== ddrgk1 DDRGK domain-containing protein 1, Danio rerio ==

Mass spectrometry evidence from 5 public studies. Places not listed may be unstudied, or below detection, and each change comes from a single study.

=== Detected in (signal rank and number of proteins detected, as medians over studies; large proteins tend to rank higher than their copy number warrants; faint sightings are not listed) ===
* PAC2 cells — rank 2400 of 6400 (1 study)
* liver — rank 2200 of 5200 (1 study)
* larval trunk — rank 2300 of 5700 (1 study)
* larva — rank 3900 of 6000 (1 study)
* embryo — rank 4700 of 7700 (1 study)